Pinin/SDK/MemA domain-containing protein, putative (PF3D7_1314700) in Plasmodium falciparum

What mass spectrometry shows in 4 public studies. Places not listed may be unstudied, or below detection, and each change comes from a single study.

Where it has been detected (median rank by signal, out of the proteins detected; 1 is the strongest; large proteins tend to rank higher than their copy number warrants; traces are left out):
gametocytes; rank 890 of 4300 (1 study)
cultured cells; rank 1500 of 3800 (2 studies, 1200 to 1900)
cultured cells (Plasmodium falciparum with Homo sapiens); rank 1500 of 2500 (1 study)
asexual blood stage (Plasmodium falciparum with Homo sapiens); rank 2900 of 5900 (1 study)